**Niemann-Pick type C-2d (Npc2d) in Drosophila melanogaster**

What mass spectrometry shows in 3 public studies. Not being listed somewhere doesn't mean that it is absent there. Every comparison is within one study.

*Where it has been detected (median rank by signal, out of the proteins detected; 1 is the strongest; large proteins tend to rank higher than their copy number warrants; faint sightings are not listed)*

• prepupa  #3200 of 6900 (1 study)

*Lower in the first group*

• P. entomophila infection (16 h) vs uninfected — dissected guts of adult male Drosophila melanogaster — quantified only in male uninfected (n=5)
• P. entomophila infection (16 h) vs uninfected — dissected guts of adult female Drosophila melanogaster — quantified only in female uninfected (n=5)
• 0 h RPF vs -4 h RPF — midguts of w1118 Drosophila melanogaster animals — 2.4× (n=4)